## PF3D7_1303300 (Uncharacterized protein), Plasmodium falciparum

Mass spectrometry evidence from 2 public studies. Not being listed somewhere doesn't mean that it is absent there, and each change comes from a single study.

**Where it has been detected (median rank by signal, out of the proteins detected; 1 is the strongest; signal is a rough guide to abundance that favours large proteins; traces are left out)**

- cultured cells [#2500 of 4100 (1 study)]
- gametocytes [#2600 of 4300 (1 study)]
- asexual blood stage (Plasmodium falciparum with Homo sapiens) [#3500 of 5900 (1 study)]